## TFIP11 – Tuftelin-interacting protein 11 in Sus scrofa

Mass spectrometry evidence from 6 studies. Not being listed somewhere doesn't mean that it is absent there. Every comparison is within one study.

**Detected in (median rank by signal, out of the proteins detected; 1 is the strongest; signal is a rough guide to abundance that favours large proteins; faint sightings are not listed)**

proximal colon [rank 2100 of 3500 (1 study)]
granulosa cells [rank 2800 of 4300 (1 study)]
pancreatic ductal organoids [rank 4000 of 8300 (1 study)]
pancreas [rank 4100 of 6500 (2 studies, 3900 to 4300)]
anterior pituitary cells [rank 4100 of 6400 (1 study)]